# Protein abundance in diploid SK1 budding yeast at the start of sporulation (1 to 214 of 2996)

Diploid cells of the SK1 strain of Saccharomyces cerevisiae were grown in acetate-based presporulation medium and then moved into sporulation medium, which lacks nitrogen and a fermentable sugar and triggers meiosis. This sample was taken at the moment of transfer (0 h). Whole-cell protein extracts were measured by label-free SWATH data-independent acquisition.

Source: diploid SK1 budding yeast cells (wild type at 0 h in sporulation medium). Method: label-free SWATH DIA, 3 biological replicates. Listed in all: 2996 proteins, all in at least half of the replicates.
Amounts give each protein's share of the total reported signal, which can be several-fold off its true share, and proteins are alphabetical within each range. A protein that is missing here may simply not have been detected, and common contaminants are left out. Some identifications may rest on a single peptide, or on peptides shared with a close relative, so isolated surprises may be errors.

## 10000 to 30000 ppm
- ADH1 Alcohol dehydrogenase 1 [P00330]
- ATP1 ATP synthase subunit alpha, mitochondrial [P07251]
- ATP2 ATP synthase subunit beta, mitochondrial [P00830]
- c("YBR118W
- c("YGR192C
- c("YGR254W
- c("YMR303C
- CDC19 Pyruvate kinase 1 [P00549]
- GPM1 Phosphoglycerate mutase 1 [P00950]
- HSP12 12 kDa heat shock protein [P22943]
- ICL1 Isocitrate lyase [P28240]
- PGK1 Phosphoglycerate kinase [P00560]
- TDH1 Glyceraldehyde-3-phosphate dehydrogenase 1 [P00360]

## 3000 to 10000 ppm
- ACH1 Acetyl-CoA hydrolase [P32316]
- ACO1 Aconitate hydratase, mitochondrial [P19414]
- ACS1 Acetyl-coenzyme A synthetase 1 [Q01574]
- ACT1 Actin [P60010]
- ADH2 Alcohol dehydrogenase 2 [P00331]
- ADK1 Adenylate kinase [P07170]
- ALD4 Potassium-activated aldehyde dehydrogenase, mitochondrial [P46367]
- ALD6 Magnesium-activated aldehyde dehydrogenase, cytosolic [P54115]
- ASC1 Small ribosomal subunit protein RACK1 [P38011]
- c("YAL005C
- c("YDL229W
- c("YDR385W
- c("YDR418W
- c("YMR186W
- CIT1 Citrate synthase, mitochondrial [P00890]
- ENO2 Enolase 2 [P00925]
- FAS1 Fatty acid synthase subunit beta [P07149]
- FAS2 Fatty acid synthase subunit alpha [P19097]
- FBA1 Fructose-bisphosphate aldolase [P14540]
- HSP60 Heat shock protein 60, mitochondrial [P19882]
- HXK1 Hexokinase-1 [P04806]
- IDH1 Isocitrate dehydrogenase [NAD] subunit 1, mitochondrial [P28834]
- IDH2 Isocitrate dehydrogenase [NAD] subunit 2, mitochondrial [P28241]
- IDP2 Isocitrate dehydrogenase [NADP] cytoplasmic [P41939]
- ILV5 Ketol-acid reductoisomerase, mitochondrial [P06168]
- MDH1 Malate dehydrogenase, mitochondrial [P17505]
- MDH2 Malate dehydrogenase, cytoplasmic [P22133]
- MLS1 Malate synthase 1 [P30952]
- PCK1 Phosphoenolpyruvate carboxykinase (ATP) [P10963]
- PDC1 Pyruvate decarboxylase isozyme 1 [P06169]
- PET9 ADP,ATP carrier protein 2 [P18239]
- POR1 Non-selective voltage-gated ion channel 1 [P04840]
- RPP0 Large ribosomal subunit protein uL10 [P05317]
- RPP2B Large ribosomal subunit protein P2B [P02400]
- RPS3 Small ribosomal subunit protein uS3 [P05750]
- SOD1 Superoxide dismutase [Cu-Zn] [P00445]
- SSC1 Import motor subunit, mitochondrial [P0CS90]
- TPI1 Triosephosphate isomerase [P00942]
- TSA1 Peroxiredoxin TSA1 [P34760]
- URA2 Multifunctional protein URA2 [P07259]
- YEF3 Elongation factor 3A [P16521]

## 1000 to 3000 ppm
- AAT2 Aspartate aminotransferase, cytoplasmic [P23542]
- ACB1 Acyl-CoA-binding protein [P31787]
- ACC1 Acetyl-CoA carboxylase [Q00955]
- ACS2 Acetyl-coenzyme A synthetase 2 [P52910]
- AHP1 Peroxiredoxin AHP1 [P38013]
- ALA1 Alanine--tRNA ligase, mitochondrial [P40825]
- ATP15 ATP synthase subunit epsilon, mitochondrial [P21306]
- ATP3 ATP synthase subunit gamma, mitochondrial [P38077]
- ATP4 ATP synthase subunit 4, mitochondrial [P05626]
- ATP5 ATP synthase subunit 5, mitochondrial [P09457]
- ATP7 ATP synthase subunit d, mitochondrial [P30902]
- BAT2 Branched-chain-amino-acid aminotransferase, cytosolic [P47176]
- BGL2 Glucan 1,3-beta-glucosidase [P15703]
- c("YAL038W
- c("YBL002W
- c("YBL027W
- c("YBL030C
- c("YBL072C
- c("YBL087C
- c("YBR031W
- c("YBR048W
- c("YBR181C
- c("YBR189W
- c("YBR218C
- c("YCR031C
- c("YDL082W
- c("YDL083C
- c("YDL136W
- c("YDR099W
- c("YDR447C
- c("YDR450W
- c("YDR471W
- c("YDR502C
- c("YEL030W
- c("YEL034W
- c("YER062C
- c("YER074W
- c("YFR031C-A
- c("YGL008C
- c("YGL076C
- c("YGL135W
- c("YGL147C
- c("YGR034W
- c("YGR085C
- c("YGR209C
- c("YGR214W
- c("YHL001W
- c("YHL033C
- c("YHR203C
- c("YIR031C
- c("YJL136C
- c("YJL138C
- c("YJL190C
- c("YLR264W
- c("YLR441C
- c("YMR194W
- c("YMR230W
- c("YMR242C
- c("YNL096C
- c("YNL301C
- c("YNL302C
- CDC48 Cell division control protein 48 [P25694]
- COF1 Cofilin [Q03048]
- COR1 Cytochrome b-c1 complex subunit 1, mitochondrial [P07256]
- COX12 Cytochrome c oxidase subunit 12, mitochondrial [Q01519]
- COX4 Cytochrome c oxidase subunit 4, mitochondrial [P04037]
- COX6 Cytochrome c oxidase subunit 6, mitochondrial [P00427]
- CPR1 Peptidyl-prolyl cis-trans isomerase [P14832]
- CYS4 Cystathionine beta-synthase [P32582]
- DPS1 Aspartate--tRNA ligase, cytoplasmic [P04802]
- DUG1 Cys-Gly metallodipeptidase DUG1 [P43616]
- EFB1 Elongation factor 1-beta [P32471]
- ENO1 Enolase 1 [P00924]
- ERG10 Acetyl-CoA acetyltransferase [P41338]
- ERG13 Hydroxymethylglutaryl-CoA synthase [P54839]
- FAA1 Long-chain-fatty-acid--CoA ligase 1 [P30624]
- FBP1 Fructose-1,6-bisphosphatase [P09201]
- FPR1 FK506-binding protein 1 [P20081]
- FUM1 Fumarate hydratase, mitochondrial [P08417]
- GDH2 NAD-specific glutamate dehydrogenase [P33327]
- GLK1 Glucokinase-1 [P17709]
- GPD1 Glycerol-3-phosphate dehydrogenase [NAD(+)] 1 [Q00055]
- GPH1 Glycogen phosphorylase [P06738]
- GRS1 Glycine--tRNA ligase 1, mitochondrial [P38088]
- GUS1 Glutamate--tRNA ligase, cytoplasmic [P46655]
- GUT2 Glycerol-3-phosphate dehydrogenase, mitochondrial [P32191]
- HSP10 10 kDa heat shock protein, mitochondrial [P38910]
- HSP104 Heat shock protein 104 [P31539]
- HXK2 Hexokinase-2 [P04807]
- INH1 F(1)-ATPase inhibitor IF(1), mitochondrial [P01097]
- IPP1 Inorganic pyrophosphatase [P00817]
- KAR2 Endoplasmic reticulum chaperone BiP [P16474]
- KGD1 2-oxoglutarate dehydrogenase, mitochondrial [P20967]
- KGD2 Dihydrolipoyllysine-residue succinyltransferase component of 2-oxoglutarate dehydrogenase complex, mitochondrial [P19262]
- LPD1 Dihydrolipoyl dehydrogenase, mitochondrial [P09624]
- LSC1 Succinate--CoA ligase [ADP-forming] subunit alpha, mitochondrial [P53598]
- LSC2 Succinate--CoA ligase [ADP-forming] subunit beta, mitochondrial [P53312]
- LSP1 Sphingolipid long chain base-responsive protein LSP1 [Q12230]
- MCR1 NADH-cytochrome b5 reductase 2 [P36060]
- MET17 Homocysteine/cysteine synthase [P06106]
- MET6 5-methyltetrahydropteroyltriglutamate--homocysteine methyltransferase [P05694]
- MIR1 Mitochondrial phosphate carrier protein [P23641]
- MMF1 Protein MMF1, mitochondrial [P40185]
- OM45 Mitochondrial outer membrane protein OM45 [P16547]
- PAB1 Polyadenylate-binding protein, cytoplasmic and nuclear [P04147]
- PDA1 Pyruvate dehydrogenase E1 component subunit alpha, mitochondrial [P16387]
- PDI1 Protein disulfide-isomerase [P17967]
- PEP4 Saccharopepsin [P07267]
- PFK1 ATP-dependent 6-phosphofructokinase subunit alpha [P16861]
- PFK2 ATP-dependent 6-phosphofructokinase subunit beta [P16862]
- PGI1 Glucose-6-phosphate isomerase [P12709]
- PIL1 Sphingolipid long chain base-responsive protein PIL1 [P53252]
- PRB1 Cerevisin [P09232]
- PRX1 Peroxiredoxin PRX1, mitochondrial [P34227]
- PSA1 Mannose-1-phosphate guanyltransferase [P41940]
- QCR2 Cytochrome b-c1 complex subunit 2, mitochondrial [P07257]
- QCR7 Cytochrome b-c1 complex subunit 7, mitochondrial [P00128]
- RDL1 Thiosulfate:glutathione sulfurtransferase [Q12305]
- RPL10 Large ribosomal subunit protein uL16 [P41805]
- RPL25 Large ribosomal subunit protein uL23 [P04456]
- RPL28 Large ribosomal subunit protein uL15 [P02406]
- RPL3 Large ribosomal subunit protein uL3 [P14126]
- RPL5 Large ribosomal subunit protein uL18 [P26321]
- RPP2A Large ribosomal subunit protein P2A [P05319]
- RPS12 Small ribosomal subunit protein eS12 [P48589]
- RPS13 Small ribosomal subunit protein uS15 [P05756]
- RPS15 Small ribosomal subunit protein uS19 [Q01855]
- RPS2 Small ribosomal subunit protein uS5 [P25443]
- RPS20 Small ribosomal subunit protein uS10 [P38701]
- RPS27B Small ribosomal subunit protein eS27B [P38711]
- RPS5 Small ribosomal subunit protein uS7 [P26783]
- SAH1 Adenosylhomocysteinase [P39954]
- SCP160 Protein SCP160 [P06105]
- SEC53 Phosphomannomutase [P07283]
- SES1 Serine--tRNA ligase, cytoplasmic [P07284]
- SFC1 Succinate/fumarate mitochondrial transporter [P33303]
- SHM2 Serine hydroxymethyltransferase, cytosolic [P37291]
- SSA1 Heat shock protein SSA1 [P10591]
- SSA2 Heat shock protein SSA2 [P10592]
- SSA3/SSA4 Heat shock protein SSA3 [P09435]
- SSB1 Ribosome-associated molecular chaperone SSB1 [P11484]
- SSE1 Heat shock protein homolog SSE1 [P32589]
- SSZ1 Ribosome-associated complex subunit SSZ1 [P38788]
- STI1 Heat shock protein STI1 [P15705]
- STM1 Suppressor protein STM1 [P39015]
- SUC2 Invertase 2 [P00724]
- TAL1 Transaldolase [P15019]
- TDH3 Glyceraldehyde-3-phosphate dehydrogenase 3 [P00359]
- TEF4 Elongation factor 1-gamma 2 [P36008]
- TKL1 Transketolase 1 [P23254]
- TMA19 Translationally-controlled tumor protein homolog [P35691]
- TUF1 Elongation factor Tu, mitochondrial [P02992]
- UGP1 UTP--glucose-1-phosphate uridylyltransferase [P32861]
- VMA1 V-type proton ATPase catalytic subunit A [P17255]
- VMA2 V-type proton ATPase subunit B [P16140]
- YGP1 Protein YGP1 [P38616]
- YNK1 Nucleoside diphosphate kinase [P36010]
- YNL015W PBI2-like protein
- YNR034W-A Uncharacterized protein YNR034W-A [Q3E841]
- ZEO1 Protein ZEO1 [Q08245]

Alongside abundant glycolytic enzymes, the glyoxylate-cycle and gluconeogenic enzymes isocitrate lyase (ICL1), malate synthase (MLS1), phosphoenolpyruvate carboxykinase (PCK1), acetyl-CoA synthetase ACS1 and ADH2 rank highly, as expected for cells living on acetate. Several entries carry only a systematic ORF name, for example YBR118W (elongation factor 1-alpha) and YGR254W (enolase 1).